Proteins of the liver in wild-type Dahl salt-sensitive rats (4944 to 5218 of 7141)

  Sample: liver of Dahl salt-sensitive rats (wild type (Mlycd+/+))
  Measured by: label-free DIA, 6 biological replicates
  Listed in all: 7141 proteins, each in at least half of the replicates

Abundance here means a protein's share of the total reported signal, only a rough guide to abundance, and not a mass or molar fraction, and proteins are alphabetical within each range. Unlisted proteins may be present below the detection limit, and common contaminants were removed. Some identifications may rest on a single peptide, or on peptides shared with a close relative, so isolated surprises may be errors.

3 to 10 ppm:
A0A0G2K559; A0A0G2K831; A0A8I5ZMG5; A0A8I5ZQQ9; A0A8I5ZTK7; A0A8I5ZU75; A0A8I5ZZC7; A0A8I6AC00; A0A8I6AJB8; A0A8I6B4T5; Ig-like domain-containing protein (AABR07034729.1) [A0A0G2K332].
ATP-binding cassette, subfamily G (WHITE), member 3-like 4 (Abcg3l2) [A0A8I5ZW97]; Acyl-CoA thioesterase 3 (Acot3) [A0A8I6A6H9]; Actin related protein 10 (Actr10) [A0A8I6GBD2]; Double-stranded RNA-specific adenosine deaminase (Adar) [P55266]; Adenylate cyclase type 5 (Adcy5) [Q04400]; Adenylate kinase isoenzyme 1 (Ak1) [P39069]; A-kinase anchor protein 8 (Akap8) [Q63014]; Anaphase promoting complex subunit 1 (Anapc1) [A0A8I6A4J8]; Anaphase-promoting complex subunit 4 (Anapc4) [D3ZUB7]; Ankyrin repeat domain-containing protein 46 (Ankrd46) [Q76K24]; Apolipoprotein F (Apof) [Q5M889].
Apolipoprotein L 7a like 1 (Apol7al1) [A0A0G2JXY3]; Rho GTPase-activating protein 18 (Arhgap18) [F1LXP8]; Rho guanine nucleotide exchange factor 2 (Arhgef2) [Q5FVC2]; AT-rich interaction domain 1B (Arid1b) [A0A0G2JVD3]; E3 ubiquitin-protein ligase ARIH1 (Arih1) [D3ZXL1]; ADP-ribosylation factor-like protein 6 (Arl6) [B1WC73]; Aryl hydrocarbon receptor nuclear translocator (Arnt) [P41739]; Ankyrin repeat and SOCS box-containing 6 (Asb6) [A0A8I6ANG1]; Aspartoacylase (Aspa) [Q9R1T5]; Activating transcription factor 7 interacting protein (Atf7ip) [D3ZS88]; AVL9 cell migration associated (Avl9) [A0A8I5ZNY0].
Hexosyltransferase (B3galt6) [D3ZQC1]; Beta-1,3-glucosyltransferase (B3glct) [A0A0G2JUT7]; Brain acid soluble protein 1 (Basp1) [Q05175]; BRCA2 and CDKN1A interacting protein (Bccip) [D3ZB65]; Bridge-like lipid transfer protein family member 3B (Bltp3b) [M0R8V0]; BLOC-1-related complex subunit 5 (Borcs5) [B1H257]; BTB domain containing 2 (Btbd2) [F1M311]; Similar to human chromosome 2 open reading frame 72 (C9h2orf72) [D4A6R4]; Carnosine N-methyltransferase (Carnmt1) [Q5BJZ6]; Caskin-2 (Caskin2) [D4A9T0]; Coiled-coil domain-containing protein 50 (Ccdc50) [Q810U0].
Cytidine and dCMP deaminase domain-containing protein 1 (Cdadc1) [A0A8I6A0N0]; Cell division cycle protein 23 homolog (Cdc23) [A0A8I6ANL9]; Cyclin-dependent kinase 18 (Cdk18) [O35832]; Cilia- and flagella-associated protein 298 (Cfap298) [Q5U3Z0]; Complement factor D (Cfd) [P32038]; Cell growth regulator with RING finger domain protein 1 (Cgrrf1) [P97587]; Charged multivesicular body protein 7 (Chmp7) [D4A7H9]; Beta-Ala-His dipeptidase (Cndp1) [Q66HG3]; Collectin subfamily member 10 (Colec10) [D4A7F6]; Coenzyme Q-binding protein COQ10 homolog B, mitochondrial (Coq10b) [Q5I0I9]; Histone lysine acetyltransferase CREBBP (Crebbp) [Q6JHU9].
CST complex subunit CTC1 (Ctc1) [D4A261]; RNA polymerase II subunit A C-terminal domain phosphatase (Ctdp1) [A0A0G2K0J7]; Procathepsin L (Ctsl) [P07154]; Cytohesin-1 (Cyth1) [P97694]; D3ZC54; D3ZCQ7; D3ZJ08; D3ZK76; Disabled homolog 1 (Dab1) [Q8CJH2]; Differentially expressed in FDCP 8 homolog (Def8) [Q4V8I4]; Death-inducer obliterator 1 (Dido1) [A0A8I5ZXE0].
Ab2-095 (Dipk2a) [Q7TP59]; Dematin (Dmtn) [A0A8I5ZXT2]; Dmx-like 2 (Dmxl2) [A0A8I5ZMW1]; DnaJ heat shock protein family (Hsp40) member C9 (Dnajc9) [A0A8I5ZVX9]; DNL-type zinc finger (Dnlz) [D3ZWJ1]; Dpy-19 like C-mannosyltransferase 3 (Dpy19l3) [D4A9G5]; DNA damage-regulated autophagy modulator protein 2 (Dram2) [Q5BK09]; Dystrobrevin beta (Dtnb) [P84060]; Deoxyuridine 5'-triphosphate nucleotidohydrolase (Dut) [P70583]; Segment polarity protein dishevelled homolog DVL-1 (Dvl1) [Q9WVB9]; Dynein light chain 2, cytoplasmic (Dynll2) [Q78P75].
Receptor-binding cancer antigen expressed on SiSo cells (Ebag9) [Q5PQP2]; Enhancer of mRNA-decapping protein 3 (Edc3) [F1M7Z1]; Endonuclease/exonuclease/phosphatase family domain-containing protein 1 (Eepd1) [Q5XI74]; Aspartate aminotransferase, mitochondrial (ENSRNOG00000064101) [A0A8I6GJD2]; Ig-like domain-containing protein (ENSRNOG00000066406) [A0A8I6AI41]; Ras-related protein Rap-1b (ENSRNOG00000066432) [A0A8I6APM6]; ERCC excision repair 4, endonuclease catalytic subunit (Ercc4) [A0A0G2K855]; Ets2 repressor factor (Erf) [D3ZJW0]; Estrogen receptor (Esr1) [P06211]; Exocyst complex component 6 (Exoc6) [O54923]; Exosome complex component CSL4 (Exosc1) [M0RDC9].
Ribosomal RNA-processing protein 42 (Exosc7) [G3V6K3]; Family with sequence similarity 114, member A2 (Fam114a2) [A0A8I6APK7]; FAM20A, golgi associated secretory pathway pseudokinase (Fam20a) [I7LRF5]; FAT atypical cadherin 1 (Fat1) [A0A0G2K5L1]; F-box only protein 6 (Fbxo6) [Q923V4]; Ficolin-1 (Fcn1) [Q9WTS8]; Tyrosine-protein kinase Fgr (Fgr) [Q6P6U0]; Formin-like 2 (Fmnl2) [A0A8I6AKV5]; pre-rRNA 2'-O-ribose RNA methyltransferase FTSJ3 (Ftsj3) [Q5RJT2]; GA binding protein transcription factor subunit alpha (Gabpa) [D4ACQ9]; GATA zinc finger domain containing 2A (Gatad2a) [G3V8R7].
Golgi associated, gamma adaptin ear containing, ARF binding protein 2 (Gga2) [A0A8I6AE91]; Golgi-associated plant pathogenesis-related protein 1 (Glipr2) [A0A8I5ZJ62]; Guanine nucleotide-binding protein subunit alpha-12 (Gna12) [Q63210]; Golgi phosphoprotein 3-like (Golph3l) [Q66H74]; Glycerophosphocholine phosphodiesterase GPCPD1 (Gpcpd1) [Q80VJ4]; Glutamate-rich WD repeat-containing protein 1 (Grwd1) [Q5XI13]; General transcription factor 3C polypeptide 5 (Gtf3c5) [A1L1K6]; 5-taurinomethyluridine-[tRNA] synthase subunit GTPB3, mitochondrial (Gtpbp3) [Q5PQQ1]; Glycophorin-C (Gypc) [Q6XFR6]; Polyamine deacetylase HDAC10 (Hdac10) [Q569C4]; HIG1 domain family member 1A, mitochondrial (Higd1a) [Q8VH49].
Heparan sulfate 2-O-sulfotransferase 1 (Hs2st1) [G3V7N0]; 3-keto-steroid reductase/17-beta-hydroxysteroid dehydrogenase 7 (Hsd17b7) [Q62904]; Interleukin-6 receptor subunit alpha (Il6r) [P22273]; Integrin-linked kinase-associated serine/threonine phosphatase 2C (Ilkap) [Q9Z1Z6]; Protein ILRUN (Ilrun) [A0A8J8XEJ8]; Inverted formin-2 (Inf2) [E9PT22]; Inositol polyphosphate-5-phosphatase A (Inpp5a) [D3ZZX1]; Integrator complex subunit 13 (Ints13) [D4A6N9]; Integrator complex subunit 9 (Ints9) [F1M365]; Importin 8 (Ipo8) [A0A0G2K6J6]; Probable E3 ubiquitin-protein ligase IRF2BPL (Irf2bpl) [Q5EIC4].
Insulin receptor substrate 1 (Irs1) [P35570]; Histone acetyltransferase KAT7 (Kat7) [Q810T5]; Potassium channel tetramerization domain containing 6 (Kctd6) [G3V6Z2]; Vascular endothelial growth factor receptor 2 (Kdr) [O08775]; Kelch-like protein 22 (Klhl22) [D3ZZC3]; Importin subunit alpha-6 (Kpna5) [Q56R16]; LAS1-like, ribosome biogenesis factor (Las1l) [A0A096MJM8]; Galectin-8 (Lgals8) [Q62665]; Leucyl-cystinyl aminopeptidase (Lnpep) [P97629]; U4/U6.U5 small nuclear ribonucleoprotein 27 kDa protein (LOC100910341) [A0A8I6A1F0]; Leucine rich repeat containing 20 (Lrrc20) [F1LUD9].
Leucine rich repeat containing 25 (Lrrc25) [A0A8I5ZL91]; LSM2 homolog, U6 small nuclear RNA and mRNA degradation associated (Lsm2) [A0A0G2K8Q7]; LYR motif-containing protein 9 (Lyrm9) [B2RZD7]; mitogen-activated protein kinase kinase (Map2k3) [M0R7E7]; Mitogen-activated protein kinase kinase kinase 20 (Map3k20) [D4AE17]; Microtubule-associated protein 7 (Map7) [A0A8I6GKH8]; Mitogen-activated protein kinase 8 (Mapk8) [P49185]; MCC regulator of WNT signaling pathway (Mcc) [A0A0G2K098]; DNA replication licensing factor MCM3 (Mcm3) [D3ZFP4]; DNA replication licensing factor MCM4 (Mcm4) [G3V681]; Mesoderm-specific transcript homolog protein (Mest) [Q6P5P5].
Inositol oxygenase (Miox) [Q9QXN4]; Multimerin-1 (Mmrn1) [D4A3E0]; MMS19 nucleotide excision repair protein (Mms19) [M0R6T4]; Multiple myeloma tumor-associated protein 2 homolog (Mmtag2) [Q5M9I6]; Maestro heat-like repeat family member 1 (Mroh1) [A0A0G2JV05]; Phosphatidylinositol-3,5-bisphosphate 3-phosphatase MTMR6 (Mtmr6) [A0A0G2JXT6]; Mitochondrial transcription rescue factor 1 (Mtres1) [A0A8I6A8Y4]; E3 ubiquitin-protein ligase MYCBP2 (Mycbp2) [A0A8I6A4L1]; Myosin light chain 4 (Myl4) [P17209]; N-acylethanolamine-hydrolyzing acid amidase (Naaa) [Q5KTC7]; NCK associated protein 1 like (Nckap1l) [A0A0G2JUF9].
Nuclear receptor coactivator 5 (Ncoa5) [D3ZEI6]; Nucleoporin NDC1 (Ndc1) [Q6AXN4]; Nectin-1 (Nectin1) [F1LNP8]; NIMA-related kinase 3 (Nek3) [D3ZTD6]; Nuclear factor 1 (Nfic) [O70188]; Nuclear transcription factor Y subunit gamma (Nfyc) [Q62725]; NF-kappa-B-repressing factor (Nkrf) [A0A0U1RRZ3]; Normal mucosa of esophagus-specific gene 1 protein (Nmes1) [Q5RK28]; Nicotinamide riboside kinase 1 (Nmrk1) [Q6AY91]; Nucleolar protein 11 (Nol11) [A0A0G2K1A9]; Nuclear receptor-binding protein 2 (Nrbp2) [A0A0G2JT23].
5-cytosine rRNA methyltransferase NSUN4 (Nsun4) [D4A099]; NudC domain containing 3 (Nudcd3) [A0A8I5Y9V8]; Nucleoredoxin (Nxn) [A0A8I6A4C2]; Outer dynein arm-docking complex subunit 4 (Odad4) [A0A0G2KAE9]; Protein orai-3 (Orai3) [Q6AXR8]; ORMDL sphingolipid biosynthesis regulator 2 (Ormdl2) [D4A2I4]; Poly(A) binding protein, cytoplasmic 2 (Pabpc2) [D4A233]; Par-3 family cell polarity regulator beta (Pard3b) [A0A8I5ZQH3]; Proprotein convertase subtilisin/kexin type 5 (Pcsk5) [P41413]; Phosducin-like protein 3 (Pdcl3) [Q4KLJ8]; cGMP-inhibited 3',5'-cyclic phosphodiesterase 3B (Pde3b) [Q63085].
PDZ and LIM domain protein 2 (Pdlim2) [Q6AYD6]; PDZ domain-containing protein 8 (Pdzd8) [D3ZXY2]; Phosphoglucomutase-like protein 5 (Pgm5) [D3ZVR9]; Pyridoxal phosphate phosphatase PHOSPHO2 (Phospho2) [Q66HC4]; Phosphatidylinositol 4-phosphate 3-kinase C2 domain-containing subunit alpha (Pik3c2a) [D3ZTF6]; Cytosolic phospholipase A2 (Pla2g4a) [P50393]; 1-phosphatidylinositol 4,5-bisphosphate phosphodiesterase delta-1 (Plcd1) [P10688]; Phosphoinositide phospholipase C (Plcl2) [F1M324]; Plexin-D1 (Plxnd1) [D4AA77]; DNA polymerase subunit gamma-1 (Polg) [Q9QYV8]; DNA-directed RNA polymerase II subunit RPB7 (Polr2g) [P62489].
Peter pan homolog (Ppan) [Q5FVQ2]; Protein phosphatase 1 regulatory subunit (Ppp1r12c) [A0A0G2K4R1]; Calcineurin subunit B type 1 (Ppp3r1) [P63100]; Lysosomal thioesterase PPT2 (Ppt2) [O70489]; Pre-mRNA-splicing factor 38B (Prpf38b) [Q6AXY7]; Pre-mRNA-processing factor 39 (Prpf39) [D4A5S9]; Pleckstrin and Sec7 domain containing 3 (Psd3) [A0A8I5Y8H6]; Proteasome assembly chaperone 3 (Psmg3) [D3ZIU2]; Tyrosine-protein phosphatase non-receptor type (Ptpn3) [F1LQQ5]; Pumilio homolog 1 (Pum1) [D3Z8L5]; Q4V794.
RAB GTPase activating protein 1-like (Rabgap1l) [A0A8I6G9C0]; RNA binding motif protein 28 (Rbm28) [D4A5K7]; RNA-binding protein 42 (Rbm42) [Q6AXT7]; RNA-binding protein 45 (Rbm45) [Q8CFD1]; RALBP1 associated Eps domain containing 2 (Reps2) [A0A8I6AED1]; Protein rogdi homolog (Rogdi) [Q4V7D2]; Ribosomal protein L7-like 1 (Rpl7l1) [D4A1K2]; Ribonuclease P protein subunit p40 (Rpp40) [Q5BK64]; Regulation of nuclear pre-mRNA domain-containing protein 1A (Rprd1a) [D4AAU4]; Regulation of nuclear pre-mRNA domain containing 2 (Rprd2) [A0A8I6AHR3]; Small ribosomal subunit protein uS5 (Rps2-ps42) [D3ZAS1].
Ribosomal protein S6 kinase (Rps6ka3) [D3Z8E0]; Arginine/serine-rich protein 1 (Rsrp1) [Q5U2S0]; SR-related and CTD-associated factor 8 (Scaf8) [Q63623]; UBL fusion protein SDE2 (Sde2) [Q5BJN8]; Signal peptidase complex catalytic subunit SEC11C (Sec11c) [Q9WTR7]; SECIS binding protein 2-like (Secisbp2l) [A0A8I6GIQ2]; Septin-10 (Septin10) [Q5PQK1]; Sestrin 2 (Sesn2) [B2GUV6]; Splicing factor, suppressor of white-apricot homolog (Sfswap) [D3ZTQ1]; SH3 and multiple ankyrin repeat domains protein 3 (Shank3) [Q9JLU4]; Src kinase-associated phosphoprotein 2 (Skap2) [Q920G0].
Solute carrier family 12 member 9 (Slc12a9) [Q66HR0]; Thiamine transporter 1 (Slc19a2) [Q499Q0]; Proton-coupled zinc antiporter SLC30A9, mitochondrial (Slc30a9) [A0A8I5ZUD8]; Solute carrier family 35 member E1 (Slc35e1) [P0C6B1]; Solute carrier family 38 member 10 (Slc38a10) [E9PT23]; Sodium/hydrogen exchanger 1 (Slc9a1) [P26431]; SAFB-like transcription modulator (Sltm) [A0A0G2K904]; SLX9 ribosome biogenesis factor (Slx9) [Q5XII4]; Mothers against decapentaplegic homolog 1 (Smad1) [P97588]; Smad nuclear interacting protein 1 (Snip1) [Q5M9G6]; SP100 nuclear antigen (Sp100) [A0A8I6GKN6].
Sperm-associated antigen 7 (Spag7) [D3ZCG4]; CMP-N-acetylneuraminate-beta-1,4-galactoside alpha-2,3-sialyltransferase (St3gal3) [Q02734]; Striatin-interacting protein 1 (Strip1) [G3V8E2]; Syntaxin-7 (Stx7) [O70257]; Synaptojanin-1 (Synj1) [Q62910]; Transforming, acidic coiled-coil containing protein 1 (Tacc1) [A0A0G2K9K2]; Transforming, acidic coiled-coil containing protein 2 (Tacc2) [A0A0G2K598]; RISC-loading complex subunit TARBP2 (Tarbp2) [Q3SWU0]; TBC1 domain family member 5 (Tbc1d5) [A0A0G2K712]; Tyrosine-protein kinase (Tec) [B2RYC7]; Testin (Tes) [Q2LAP6].
Transforming growth factor beta-1-induced transcript 1 protein (Tgfb1i1) [Q99PD6]; TGF-beta receptor type-1 (Tgfbr1) [P80204]; Threonine synthase-like 1 (Thnsl1) [E9PTK4]; THUMP domain containing 3 (Thumpd3) [A0A8I6A2Z6]; Transducin-like enhancer protein 3 (Tle3) [Q9JIT3]; Transmembrane protein 102 (Tmem102) [F1M0L2]; Transmembrane protein 106B (Tmem106b) [Q6AYA5]; Transmembrane protein 161B (Tmem161b) [A0A8I5Y238]; Transmembrane protein 186 (Tmem186) [Q4KLZ1]; Transmembrane protein 231 (Tmem231) [Q5FVM1]; Transmembrane protein 245 (Tmem245) [D3ZXD8].
Transmembrane protein 63B (Tmem63b) [A0A8I6GGL9]; Transmembrane and ubiquitin-like domain-containing protein 1 (Tmub1) [Q53AQ4]; TOX high mobility group box family member 4 (Tox4) [Q99PM1]; Two pore calcium channel protein 1 (Tpcn1) [Q9WTN5]; Tubulin polymerization-promoting protein family member 3 (Tppp3) [Q5PPN5]; tRNA (guanine(10)-N(2))-methyltransferase TRMT11 (Trmt11) [Q7TNK6]; Pre-rRNA-processing protein TSR1 homolog (Tsr1) [D3ZEM8]; Tubulin beta-3 chain (Tubb3) [Q4QRB4]; Ubiquitin-associated domain-containing protein 1 (Ubac1) [Q5XIR9]; E3 ubiquitin-protein ligase (Ubr3) [D4A7F0]; E3 ubiquitin-protein ligase UBR5 (Ubr5) [Q62671].
von Hippel-Lindau disease tumor suppressor (Vhl) [Q64259]; Vacuole membrane protein 1 (Vmp1) [Q91ZQ0]; V-set and immunoglobulin domain containing 4 (Vsig4) [F7FEU1]; WW domain containing adaptor with coiled-coil (Wac) [F1LW69]; WD repeat domain 4 (Wdr4) [D4A0Q3]; WD repeat-containing protein 89 (Wdr89) [Q5FVP5]; Y-box-binding protein 3 (Ybx3) [Q62764]; Threonylcarbamoyl-AMP synthase (Yrdc) [Q499R4]; YTH domain-containing family protein (Ythdf3) [D3ZIY3]; Zinc finger protein 330 (Zfp330) [D3ZSN4]; Zinc finger FYVE domain-containing protein 16 (Zfyve16) [D4ADF6].